# Yeats2 – YEATS domain-containing protein 2 in Rattus norvegicus

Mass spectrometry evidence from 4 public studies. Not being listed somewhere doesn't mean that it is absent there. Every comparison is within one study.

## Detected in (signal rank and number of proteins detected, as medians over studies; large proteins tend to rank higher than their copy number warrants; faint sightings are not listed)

* R28 cells: rank 1800 of 4200 (1 study)
* heart primordium: rank 2900 of 7200 (1 study)
* INS-1E cells: rank 4100 of 10000 (1 study)
* primitive heart tube: rank 3800 of 7100 (1 study)

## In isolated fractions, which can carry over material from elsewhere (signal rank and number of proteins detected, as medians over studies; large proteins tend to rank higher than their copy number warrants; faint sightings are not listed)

* INS-1E cells, membranes: rank 2200 of 9300 (1 study)
* INS-1E cells, nucleus: rank 2400 of 9300 (1 study)

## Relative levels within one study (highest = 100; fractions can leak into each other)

* fractions of INS-1E cells: nucleus 100, membranes 98, whole 39, cytoplasm 9

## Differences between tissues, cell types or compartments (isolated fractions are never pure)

* cytoplasm vs total lysate — Rattus norvegicus INS-1E cells — 5.1x lower (n=3)
* membrane fraction vs total lysate — Rattus norvegicus INS-1E cells — 2x higher (n=3)
* nucleus vs total lysate — Rattus norvegicus INS-1E cells — 2.4x higher (n=3)

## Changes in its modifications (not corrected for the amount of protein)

* S464 phosphorylation (D3ZBV9): aripiprazole vs untreated — differentiated rat L6 myotubes — 2.2x higher (n=4)
* S472 phosphorylation (D3ZBV9): aripiprazole vs untreated — differentiated rat L6 myotubes — 2.2x higher (n=4)